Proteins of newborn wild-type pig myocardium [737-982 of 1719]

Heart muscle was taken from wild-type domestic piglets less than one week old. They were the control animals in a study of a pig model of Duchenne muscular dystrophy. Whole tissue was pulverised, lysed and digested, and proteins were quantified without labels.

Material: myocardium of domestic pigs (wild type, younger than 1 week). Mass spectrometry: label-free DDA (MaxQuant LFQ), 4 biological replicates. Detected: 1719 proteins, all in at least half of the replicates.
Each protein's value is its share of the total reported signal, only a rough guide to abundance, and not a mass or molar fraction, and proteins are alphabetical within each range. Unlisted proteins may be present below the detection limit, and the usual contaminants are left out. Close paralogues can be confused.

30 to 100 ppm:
Id,Name
ACP1,Low molecular weight phosphotyrosine protein phosphatase
CAPN1,Calpain-1 catalytic subunit
CDC42,Cell division control protein 42 homolog
COPS4,COP9 signalosome complex subunit 4
DHDH,"Trans-1,2-dihydrobenzene-1,2-diol dehydrogenase"
EEF1B,Elongation factor 1-beta
EIF4A3,Eukaryotic initiation factor 4A-III
EPHX1,Epoxide hydrolase 1
EPHX2,Bifunctional epoxide hydrolase 2
GLRX,Glutaredoxin-1
GPX1,Glutathione peroxidase 1
IMPA1,Inositol monophosphatase 1
ITIH1,Inter-alpha-trypsin inhibitor heavy chain H1
ITIH2,Inter-alpha-trypsin inhibitor heavy chain H2
MGST1,Microsomal glutathione S-transferase 1
NAXE,NAD(P)H-hydrate epimerase
NP_001038019.1,NADH dehydrogenase
NP_001041537.1,ADP-ribosylation factor 4
NP_001090990.2,membrane-associated progesterone receptor component 2
NP_001093658.1,calpain-2 catalytic subunit
NP_001098778.1,"NAD-dependent protein deacylase sirtuin-5, mitochondrial"
NP_001106151.1,transketolase
NP_001106907.1,alpha-2-macroglobulin receptor-associated protein precursor
NP_001116555.1,"2-oxoisovalerate dehydrogenase subunit alpha, mitochondrial"
NP_001116644.1,"glycogen phosphorylase, liver form"
NP_001123430.1,antithrombin-III precursor
NP_001127826.1,actin-related protein 2
NP_001131100.1,growth factor receptor-bound protein 2
NP_001139226.1,telethonin
NP_001155875.1,ubiquitin thioesterase OTUB1
NP_001163994.1,"ferrochelatase, mitochondrial"
NP_001165456.1,guanine nucleotide-binding protein G(s) subunit alpha isoform g
NP_001172061.2,leukotriene A-4 hydrolase
NP_001172115.1,aspartyl aminopeptidase
NP_001177145.1,"diablo homolog, mitochondrial"
NP_001177168.1,actin-related protein 2/3 complex subunit 2
NP_001182263.1,ELAV-like protein 1
NP_001192023.1,ubiquitin-conjugating enzyme E2 variant 1
NP_001193276.1,periostin isoform 1 precursor
NP_001230274.1,60S ribosomal protein L13
NP_001230363.1,tubulin beta-2B chain
NP_001230424.1,cytoplasmic dynein 1 intermediate chain 2
NP_001230486.1,D-dopachrome decarboxylase
NP_001230567.1,maleylacetoacetate isomerase
NP_001230582.1,small nuclear ribonucleoprotein Sm D2
NP_001230732.1,nuclear migration protein nudC
NP_001230796.1,ruvB-like 2
NP_001230831.1,protein phosphatase 1 regulatory subunit 7
NP_001230849.1,carbonic anhydrase 4 precursor
NP_001231080.1,26S proteasome regulatory subunit 4
NP_001231150.1,RNA-binding protein 14
NP_001231169.1,rho GDP-dissociation inhibitor 2
NP_001231189.1,"arginine--tRNA ligase, cytoplasmic"
NP_001231205.1,thioredoxin-like protein 1
NP_001231313.1,alpha-soluble NSF attachment protein
NP_001231584.1,mesencephalic astrocyte-derived neurotrophic factor precursor
NP_001231616.1,60S ribosomal protein L36
NP_001231759.1,"putative transferase CAF17, mitochondrial"
NP_001233132.1,ATP-dependent RNA helicase DDX3X
NP_001278854.1,proliferating cell nuclear antigen
NP_001302503.1,glutathione S-transferase kappa 1
NP_001302675.1,carbonyl reductase
NP_001335683.1,thymopoietin
NP_001357766.1,PALM2-AKAP2 protein isoform 1 (PALM2-AKAP2)
NP_001362317.1,apolipoprotein B-100 precursor
PAFAH1B1,Platelet-activating factor acetylhydrolase IB subunit alpha
PALMD,Palmdelphin
PPP2R2A,Serine/threonine-protein phosphatase 2A 55 kDa regulatory subunit B alpha isoform
PRKAG1,5'-AMP-activated protein kinase subunit gamma-1
PSMB7,Proteasome subunit beta type-7
PSMC5,26S proteasome regulatory subunit 8
PSME2,Proteasome activator complex subunit 2
QKI,KH domain-containing RNA-binding protein QKI
RAB11A,Ras-related protein Rab-11A
RDX,Radixin
RPL10,Large ribosomal subunit protein uL16
RPL23,Large ribosomal subunit protein uL14
RPL27,Large ribosomal subunit protein eL27
RPL6,Large ribosomal subunit protein eL6
RPN2,Dolichyl-diphosphooligosaccharide--protein glycosyltransferase subunit 2
RPS16,Small ribosomal subunit protein uS9
SAR1B,Small COPII coat GTPase SAR1B
TFAM,"Transcription factor A, mitochondrial"
XP_001924678.3,hepatoma-derived growth factor isoform X2
XP_001925115.3,inorganic pyrophosphatase
XP_001925705.4,"serine--tRNA ligase, cytoplasmic"
XP_001925937.3,26S proteasome non-ATPase regulatory subunit 1
XP_001926739.2,ras-related protein Rab-2A
XP_001926746.1,transmembrane emp24 domain-containing protein 10
XP_001927148.3,"acetyl-coenzyme A synthetase 2-like, mitochondrial isoform X2"
XP_001927300.5,A-kinase anchor protein 12
XP_001927358.1,prefoldin subunit 2
XP_001927837.1,annexin A7 isoform X2
XP_001927840.1,carbonic anhydrase 2
XP_001927971.1,prostaglandin E synthase 2
XP_001928080.1,mitotic checkpoint protein BUB3 isoform X2
XP_001928742.1,coatomer subunit alpha isoform X2
XP_001928782.2,26S protease regulatory subunit 10B
XP_001928912.1,alpha-centractin
XP_001928988.1,ribonuclease UK114
XP_001929062.1,fibulin-5 isoform X3
XP_003121581.3,eukaryotic translation initiation factor 3 subunit J
XP_003122699.2,DNA damage-binding protein 1
XP_003123372.1,
XP_003123542.1,6-phosphogluconolactonase isoform X1
XP_003124496.1,coiled-coil-helix-coiled-coil-helix domain-containing protein 2
XP_003125288.1,striatin isoform X2
XP_003126064.4,mitochondrial import receptor subunit TOM22 homolog
XP_003126304.1,SAP domain-containing ribonucleoprotein
XP_003127042.1,dnaJ homolog subfamily A member 2
XP_003128180.1,alpha-1B-glycoprotein
XP_003131408.3,dual specificity protein phosphatase 3
XP_003131429.1,"cytochrome c oxidase assembly factor 3 homolog, mitochondrial"
XP_003131544.1,26S proteasome non-ATPase regulatory subunit 3
XP_003131621.3,"acyl-CoA synthetase family member 2, mitochondrial isoform X1"
XP_003131925.1,thioredoxin domain-containing protein 17
XP_003132625.1,fetuin-B
XP_003134015.1,heat shock protein beta-3
XP_003135287.1,mitochondrial import inner membrane translocase subunit Tim8 A
XP_003354039.2,lamin-B2
XP_003355612.1,serine-threonine kinase receptor-associated protein
XP_003356047.1,protein arginine N-methyltransferase 1 isoform X2
XP_003357724.1,cysteine and glycine-rich protein 1
XP_003359413.1,gamma-adducin isoform X2
XP_003359596.1,kelch-like protein 41
XP_003359993.1,alpha-1-syntrophin
XP_003481811.2,"acyl-CoA synthetase short-chain family member 3, mitochondrial isoform X1"
XP_003483474.1,vacuolar protein sorting-associated protein 29 isoform X2
XP_003483480.1,endoplasmic reticulum resident protein 29
XP_005654813.1,glucosidase 2 subunit beta isoform X1
XP_005655974.2,"persulfide dioxygenase ETHE1, mitochondrial"
XP_005657006.1,synaptic vesicle membrane protein VAT-1 homolog
XP_005657776.1,zyxin
XP_005659544.1,"asparagine--tRNA ligase, cytoplasmic isoform X1"
XP_005660829.1,neutral alpha-glucosidase AB isoform X3
XP_005660840.2,heterogeneous nuclear ribonucleoprotein U-like protein 2
XP_005661078.1,caprin-1
XP_005663049.1,regulator of microtubule dynamics protein 1 isoform X2
XP_005663367.1,farnesyl pyrophosphate synthase isoform X4
XP_005663527.1,26S proteasome non-ATPase regulatory subunit 4 isoform X1
XP_005664048.1,nucleosome assembly protein 1-like 1 isoform X1
XP_005668066.2,cytochrome b5 reductase 1 isoform X1
XP_005668506.1,protein SGT1 homolog
XP_005669590.1,inosine-5-monophosphate dehydrogenase 2 isoform X1
XP_005670078.1,AP-2 complex subunit mu isoform X1
XP_005670994.1,catechol O-methyltransferase isoform X1
XP_005671982.1,lupus La protein
XP_005672301.2,obscurin-like protein 1 isoform X4
XP_005672588.2,"methylcrotonoyl-CoA carboxylase beta chain, mitochondrial"
XP_005672919.1,"acetyl-coenzyme A synthetase, cytoplasmic isoform X1"
XP_005674061.1,B-cell receptor-associated protein 31 isoform X2
XP_013833856.2,serpin A3-5
XP_013833946.2,alpha-adducin
XP_013838560.1,small nuclear ribonucleoprotein Sm D3 isoform X1
XP_013839887.1,isocitrate dehydrogenase
XP_013844819.1,3-hydroxybutyrate dehydrogenase type 2
XP_013845657.1,small glutamine-rich tetratricopeptide repeat-containing protein alpha isoform X1
XP_013848230.2,acylphosphatase-2 isoform X1
XP_013851035.1,RNA-binding protein FUS isoform X1
XP_013852605.1,selenium-binding protein 1 isoform X4
XP_020918084.1,nuclear mitotic apparatus protein 1 isoform X1
XP_020918522.1,ubiquitin carboxyl-terminal hydrolase 28 isoform X17
XP_020918614.1,hypoxia up-regulated protein 1 isoform X7
XP_020921548.1,tripeptidyl-peptidase 2 isoform X7
XP_020921568.1,collagen alpha-2(IV) chain
XP_020922136.1,acidic leucine-rich nuclear phosphoprotein 32 family member B
XP_020922253.1,collagen alpha-1(XV) chain
XP_020922632.1,membrane primary amine oxidase
XP_020922949.1,protein phosphatase 1E
XP_020923109.1,26S proteasome non-ATPase regulatory subunit 11
XP_020923904.1,popeye domain-containing protein 2 isoform X1
XP_020923915.1,cytochrome c oxidase copper chaperone isoform X1
XP_020923940.1,erythrocyte band 7 integral membrane protein
XP_020924726.1,filamin-B isoform X7
XP_020924841.1,26S proteasome non-ATPase regulatory subunit 6
XP_020925065.1,"acyl-CoA dehydrogenase family member 9, mitochondrial isoform X2"
XP_020925101.1,ruvB-like 1 isoform X1
XP_020925470.1,MICOS complex subunit MIC25
XP_020926311.1,glutamine--tRNA ligase
XP_020926795.1,60S ribosomal protein L7a
XP_020926898.1,fragile X mental retardation syndrome-related protein 1 isoform X2
XP_020927291.1,leucine-rich repeat flightless-interacting protein 2 isoform X5
XP_020927605.1,heterogeneous nuclear ribonucleoprotein H3 isoform X2
XP_020928151.1,myopalladin isoform X1
XP_020928765.1,ATPase family AAA domain-containing protein 1 isoform X1
XP_020928849.1,xaa-Pro aminopeptidase 1 isoform X4
XP_020929524.1,core histone macro-H2A.2
XP_020929600.1,"serine/threonine-protein phosphatase PGAM5, mitochondrial isoform X2"
XP_020929649.1,angiotensinogen
XP_020930478.1,phenylalanine--tRNA ligase beta subunit isoform X1
XP_020930976.1,coiled-coil domain-containing protein 141
XP_020931811.1,obg-like ATPase 1
XP_020931815.1,LIM and senescent cell antigen-like-containing domain protein 2 isoform X3
XP_020932208.1,ras GTPase-activating protein-binding protein 1 isoform X1
XP_020932267.1,activated RNA polymerase II transcriptional coactivator p15
XP_020932797.1,solute carrier family 12 member 7 isoform X6
XP_020932933.1,eukaryotic translation initiation factor 6 isoform X1
XP_020932993.1,microtubule-associated protein RP/EB family member 1 isoform X1
XP_020933471.1,RNA-binding protein Raly isoform X7
XP_020933877.1,laminin subunit alpha-5 isoform X2
XP_020934142.1,"alpha-aminoadipic semialdehyde synthase, mitochondrial isoform X1"
XP_020934260.1,"single-stranded DNA-binding protein, mitochondrial isoform X4"
XP_020934645.1,chromobox protein homolog 3 isoform X2
XP_020937599.1,protegrin-1
XP_020938314.1,src substrate cortactin isoform X2
XP_020938562.1,reticulon-3
XP_020938823.1,very-long-chain 3-oxoacyl-CoA reductase isoform X1
XP_020938897.1,transitional endoplasmic reticulum ATPase isoform X1
XP_020938970.1,alpha-parvin
XP_020939516.1,KN motif and ankyrin repeat domain-containing protein 2 isoform X2
XP_020939716.1,perilipin-4 isoform X3
XP_020940092.1,clathrin light chain B isoform X4
XP_020940134.1,tubulin-specific chaperone A
XP_020940420.1,S-phase kinase-associated protein 1
XP_020941477.1,mimecan isoform X1
XP_020941908.1,guanine nucleotide-binding protein G(I)/G(S)/G(T) subunit beta-2
XP_020943018.1,dynactin subunit 1 isoform X11
XP_020943073.1,"NFU1 iron-sulfur cluster scaffold homolog, mitochondrial isoform X3"
XP_020943263.1,serine/arginine-rich splicing factor 7 isoform X6
XP_020943289.1,"protein arginine methyltransferase NDUFAF7, mitochondrial isoform X1"
XP_020944849.1,elongin-C
XP_020946444.1,sorting nexin-3 isoform X1
XP_020946648.1,microfibrillar-associated protein 5 isoform X3
XP_020947456.1,ras-related protein Rab-5B
XP_020949289.1,"acyl-CoA synthetase family member 3, mitochondrial isoform X3"
XP_020949450.1,"alanine--tRNA ligase, cytoplasmic"
XP_020949464.1,splicing factor 3B subunit 3
XP_020949688.1,GTP-binding protein RAD
XP_020949905.1,vacuolar protein sorting-associated protein 35
XP_020950359.1,60S ribosomal protein L18
XP_020950419.1,AP-2 complex subunit alpha-1 isoform X2
XP_020950538.1,40S ribosomal protein S9
XP_020950929.1,vesicle-associated membrane protein 3
XP_020951023.1,mitofusin-2 isoform X2
XP_020951683.1,AFG3-like protein 2
XP_020953078.1,NEDD8-conjugating enzyme Ubc12
XP_020953698.1,DNA-(apurinic or apyrimidinic site) lyase isoform X1
XP_020955891.1,protein DEK
XP_020955928.1,aminoacyl tRNA synthase complex-interacting multifunctional protein 1 isoform X1
XP_020956013.1,"LETM1 and EF-hand domain-containing protein 1, mitochondrial isoform X2"
XP_020957374.1,"inorganic pyrophosphatase 2, mitochondrial isoform X3"
XP_020957416.1,PDZ and LIM domain protein 5 isoform X10
XP_020957538.1,heterogeneous nuclear ribonucleoprotein D-like isoform X2
XP_020957696.1,basic leucine zipper and W2 domain-containing protein 2 isoform X1
XP_020957795.1,"isobutyryl-CoA dehydrogenase, mitochondrial isoform X3"
XP_020958059.1,calcium-binding mitochondrial carrier protein Aralar2 isoform X5